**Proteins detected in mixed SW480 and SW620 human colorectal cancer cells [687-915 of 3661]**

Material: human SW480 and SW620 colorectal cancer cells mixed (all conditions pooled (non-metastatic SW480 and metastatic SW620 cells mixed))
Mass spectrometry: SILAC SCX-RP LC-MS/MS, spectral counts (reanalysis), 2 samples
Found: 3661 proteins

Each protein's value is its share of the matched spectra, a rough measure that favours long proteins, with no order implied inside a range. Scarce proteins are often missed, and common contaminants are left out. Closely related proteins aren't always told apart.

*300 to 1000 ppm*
ATP-binding cassette sub-family F member 2 (ABCF2); Fatty acid CoA ligase Acsl3 (ACSL3); Double-stranded RNA-specific adenosine deaminase (ADAR); Alcohol dehydrogenase class-3 (ADH5); Activity-dependent neuroprotector homeobox protein (ADNP); Adenylosuccinate lyase (ADSL); Mitochondrial inner membrane m-AAA protease component AFG3L2 (AFG3L2); Adenylate kinase isoenzyme 1 (AK1); Aldo-keto reductase family 1 member C3 (AKR1C3); Retinaldehyde dehydrogenase 3 (ALDH1A3); Aldehyde dehydrogenase X, mitochondrial (ALDH1B1); Apoptosis inhibitor 5 (API5); Adipocyte plasma membrane-associated protein (APMAP); Actin-related protein 2/3 complex subunit 3 (ARPC3); Asparagine synthetase [glutamine-hydrolyzing] (ASNS); Transcriptional regulator ATRX (ATRX); Transcription factor BTF3 (BTF3); F-actin-capping protein subunit alpha-1 (CAPZA1); CD2-associated protein (CD2AP); Cell division control protein 42 homolog (CDC42); CCHC-type zinc finger nucleic acid binding protein (CNBP); Copine-1 (CPNE1); Copine-3 (CPNE3); Cleavage and polyadenylation specificity factor subunit 7 (CPSF7); Citrate synthase, mitochondrial (CS); Cold shock domain-containing protein E1 (CSDE1).
Cysteine and glycine-rich protein 1 (CSRP1); Cullin-1 (CUL1); Cullin-4B (CUL4B); Drebrin-like protein (DBNL); Probable ATP-dependent RNA helicase DDX23 (DDX23); Probable ATP-dependent RNA helicase DDX27 (DDX27); Probable ATP-dependent RNA helicase DDX6 (DDX6); Dihydrolipoyllysine-residue succinyltransferase component of 2-oxoglutarate dehydrogenase complex, mitochondrial (DLST); DnaJ homolog subfamily C member 2 (DNAJC2); DnaJ homolog subfamily C member 3 (DNAJC3); DnaJ homolog subfamily C member 9 (DNAJC9); Deoxyuridine 5'-triphosphate nucleotidohydrolase, mitochondrial (DUT); Cytoplasmic dynein 1 intermediate chain 2 (DYNC1I2); Cytoplasmic dynein 1 light intermediate chain 1 (DYNC1LI1); Dynein light chain 1, cytoplasmic (DYNLL1); EH domain-containing protein 1 (EHD1); Eukaryotic translation initiation factor 2A (EIF2A); Eukaryotic translation initiation factor 3 subunit H (EIF3H); Eukaryotic translation initiation factor 3 subunit I (EIF3I); Eukaryotic translation initiation factor 3 subunit J (EIF3J); Eukaryotic initiation factor 4A-III (EIF4A3); Eukaryotic translation initiation factor 5 (EIF5); Zinc phosphodiesterase ELAC protein 2 (ELAC2); Band 4.1-like protein 2 (EPB41L2); Ephrin type-A receptor 2 (EPHA2); Enhancer of rudimentary homolog (ERH).
ERO1-like protein alpha (ERO1A); ESF1 homolog (ESF1); Exosome complex component 10 (EXOSC10); Peptidyl-prolyl cis-trans isomerase FKBP5 (FKBP5); Protein flightless-1 homolog (FLII); Fascin (FSCN1); GTPase-activating protein and VPS9 domain-containing protein 1 (GAPVD1); Glutamine amidotransferase-like class 1 domain-containing protein 3, mitochondrial (GATD3); Gem-associated protein 5 (GEMIN5); Glyoxalase domain-containing protein 4 (GLOD4); GDP-mannose 4,6 dehydratase (GMDS); Guanine nucleotide-binding protein-like 3 (GNL3); Golgin subfamily B member 1 (GOLGB1); Glycerol-3-phosphate dehydrogenase, mitochondrial (GPD2); Glyoxylate reductase/hydroxypyruvate reductase (GRHPR); Glutathione synthetase (GSS); Glutathione S-transferase omega-1 (GSTO1); GTP-binding protein 4 (GTPBP4); Histone H2B type 1-J (H2BC11); Host cell factor 1 (HCFC1); Adenosine 5'-monophosphoramidase HINT1 (HINT1); Heterogeneous nuclear ribonucleoprotein H3 (HNRNPH3); Insulin-degrading enzyme (IDE); Insulin-like growth factor 2 mRNA-binding protein 2 (IGF2BP2); Insulin-like growth factor 2 mRNA-binding protein 3 (IGF2BP3); Cation-independent mannose-6-phosphate receptor (IGF2R).
Scaffold protein ILK (ILK); Kinesin light chain 1 (KLC1); Importin subunit alpha-3 (KPNA4); La-related protein 4 (LARP4); Galectin-1 (LGALS1); LIM and senescent cell antigen-like-containing domain protein 1 (LIMS1); Leucine-rich repeat-containing protein 47 (LRRC47); Leucine-rich repeat-containing protein 59 (LRRC59); Protein mago nashi homolog 2 (MAGOHB); Mesencephalic astrocyte-derived neurotrophic factor (MANF); Mitotic interactor and substrate of PLK1 (MISP); Double-strand break repair protein MRE11 (MRE11); DNA mismatch repair protein Msh2 (MSH2); Monofunctional C1-tetrahydrofolate synthase, mitochondrial (MTHFD1L); Exosome RNA helicase MTR4 (MTREX); Unconventional myosin-XVIIIa (MYO18A); Nascent polypeptide-associated complex subunit alpha (NACA); Alpha-soluble NSF attachment protein (NAPA); Asparagine--tRNA ligase, cytoplasmic (NARS1); Nuclear cap-binding protein subunit 1 (NCBP1); Na(+)/H(+) exchange regulatory cofactor NHE-RF1 (NHERF1); BOS complex subunit NOMO1 (NOMO1); Vesicle-fusing ATPase (NSF); Nuclear pore complex protein Nup153 (NUP153); Nuclear pore complex protein Nup205 (NUP205); Nuclear pore complex protein Nup98-Nup96 (NUP98).
Polyadenylate-binding protein 4 (PABPC4); Protein PBDC1 (PBDC1); PEST proteolytic signal-containing nuclear protein (PCNP); Choline-phosphate cytidylyltransferase A (PCYT1A); 2',5'-phosphodiesterase 12 (PDE12); PDZ and LIM domain protein 5 (PDLIM5); Sister chromatid cohesion protein PDS5 homolog B (PDS5B); Phosphatidylethanolamine-binding protein 1 (PEBP1); PHD finger protein 6 (PHF6); Plastin-1 (PLS1); Pinin (PNN); Purine nucleoside phosphorylase (PNP); Polyribonucleotide nucleotidyltransferase 1, mitochondrial (PNPT1); Liprin-alpha-1 (PPFIA1); Serine/threonine-protein phosphatase 2A 55 kDa regulatory subunit B alpha isoform (PPP2R2A); Protein arginine N-methyltransferase 5 (PRMT5); U4/U6 small nuclear ribonucleoprotein Prp4 (PRPF4); Pre-mRNA-processing factor 40 homolog A (PRPF40A); Pre-mRNA-processing factor 6 (PRPF6); Ribose-phosphate pyrophosphokinase 1 (PRPS1); Protein PRRC2C (PRRC2C); Proteasome subunit alpha type-6 (PSMA6); Proteasome activator complex subunit 1 (PSME1); Proteasome activator complex subunit 3 (PSME3); Parathymosin (PTMS); Pseudouridylate synthase 7 homolog (PUS7).
Ras-related C3 botulinum toxin substrate 1 (RAC1); Ran GTPase-activating protein 1 (RANGAP1); Regulator of chromosome condensation (RCC1); Retinol dehydrogenase 11 (RDH11); Aminopeptidase B (RNPEP); Large ribosomal subunit protein eL24 (RPL24); Large ribosomal subunit protein uL15 (RPL27A); Large ribosomal subunit protein eL32 (RPL32); Small ribosomal subunit protein eS21 (RPS21); Small ribosomal subunit protein uS12 (RPS23); Small ribosomal subunit protein eS26 (RPS26); RRP12-like protein (RRP12); RNA transcription, translation and transport factor protein (RTRAF); Protein S100-A10 (S100A10); Protein S100-A6 (S100A6); Scaffold attachment factor B1 (SAFB); Specifically androgen-regulated gene protein (SARG); SAP domain-containing ribonucleoprotein (SARNP); Secernin-1 (SCRN1); Protein transport protein Sec31A (SEC31A); Septin-11 (SEPTIN11); Serpin H1 (SERPINH1); Splicing factor 1 (SF1); S-phase kinase-associated protein 1 (SKP1); Monocarboxylate transporter 1 (SLC16A1); SWI/SNF-related matrix-associated actin-dependent regulator of chromatin subfamily A member 4 (SMARCA4).
SWI/SNF complex subunit SMARCC2 (SMARCC2); Sorting nexin-2 (SNX2); Signal recognition particle subunit SRP68 (SRP68); Signal recognition particle receptor subunit beta (SRPRB); Serine/arginine-rich splicing factor 7 (SRSF7); Serine/threonine-protein kinase 24 (STK24); Activated RNA polymerase II transcriptional coactivator p15 (SUB1); Succinate--CoA ligase [ADP-forming] subunit beta, mitochondrial (SUCLA2); Succinate--CoA ligase [ADP/GDP-forming] subunit alpha, mitochondrial (SUCLG1); Tropomyosin alpha-3 chain (TPM3); tRNA (adenine(58)-N(1))-methyltransferase non-catalytic subunit TRM6 (TRMT6); Tubulin beta-3 chain (TUBB3); Twinfilin-1 (TWF1); Thioredoxin (TXN); Thioredoxin reductase 1, cytoplasmic (TXNRD1); U2 snRNP-associated SURP motif-containing protein (U2SURP); Ubiquitin-associated protein 2-like (UBAP2L); Ubiquitin-conjugating enzyme E2 N (UBE2N); Ubiquitin carboxyl-terminal hydrolase isozyme L3 (UCHL3); Cytochrome b-c1 complex subunit 2, mitochondrial (UQCRC2); Ubiquitin carboxyl-terminal hydrolase 14 (USP14); U3 small nucleolar RNA-associated protein 14 homolog A (UTP14A); Vesicle-associated membrane protein-associated protein A (VAPA); Vesicle-associated membrane protein-associated protein B/C (VAPB); Non-selective voltage-gated ion channel VDAC2 (VDAC2); Zinc finger CCCH-type antiviral protein 1 (ZC3HAV1).
Zinc finger RNA-binding protein (ZFR).

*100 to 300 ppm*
AP-2 complex subunit beta (AP2B1); AP-3 complex subunit delta-1 (AP3D1); Actin-related protein 2/3 complex subunit 4 (ARPC4); Basigin (BSG); Cytoskeleton-associated protein 4 (CKAP4); Casein kinase II subunit alpha' (CSNK2A2); dCTP pyrophosphatase 1 (DCTPP1); Eukaryotic translation initiation factor 1A, X-chromosomal (EIF1AX); Eukaryotic translation initiation factor 3 subunit D (EIF3D); Exosome complex component RRP42 (EXOSC7); Elongation factor G, mitochondrial (GFM1); Guanine nucleotide-binding protein G(I)/G(S)/G(T) subunit beta-1 (GNB1); Gelsolin (GSN); Isoleucine--tRNA ligase, mitochondrial (IARS2); Jupiter microtubule associated homolog 2 (JPT2); Importin subunit alpha-1 (KPNA2); Lipopolysaccharide-responsive and beige-like anchor protein (LRBA); Dual specificity mitogen-activated protein kinase kinase 2 (MAP2K2); Metallothionein-2 (MT2A); S-methyl-5'-thioadenosine phosphorylase (MTAP); Protein LYRIC (MTDH); Myotrophin (MTPN); N-alpha-acetyltransferase 15, NatA auxiliary subunit (NAA15); Nuclear pore complex protein Nup155 (NUP155); Ubiquitin thioesterase OTUB1 (OTUB1); U4/U6 small nuclear ribonucleoprotein Prp3 (PRPF3); 26S proteasome non-ATPase regulatory subunit 4 (PSMD4).
Large ribosomal subunit protein uL5 (RPL11); Large ribosomal subunit protein eL33 (RPL35A); Large ribosomal subunit protein uL6 (RPL9); Small ribosomal subunit protein eS27 (RPS27); Protein transport protein Sec16A (SEC16A); Endophilin-A2 (SH3GL1); Large neutral amino acids transporter small subunit 1 (SLC7A5); Superoxide dismutase [Cu-Zn] (SOD1); Signal peptidase complex subunit 2 (SPCS2); Serine/arginine-rich splicing factor 11 (SRSF11); Serine/arginine-rich splicing factor 5 (SRSF5); Protein SGT1 homolog (SUGT1); Mitochondrial import inner membrane translocase subunit TIM50 (TIMM50); Mitochondrial import receptor subunit TOM70 (TOMM70); Ubiquitin-like modifier-activating enzyme 6 (UBA6); UDP-glucose:glycoprotein glucosyltransferase 1 (UGGT1); UTP--glucose-1-phosphate uridylyltransferase (UGP2); WW domain-binding protein 11 (WBP11); Zyxin (ZYX).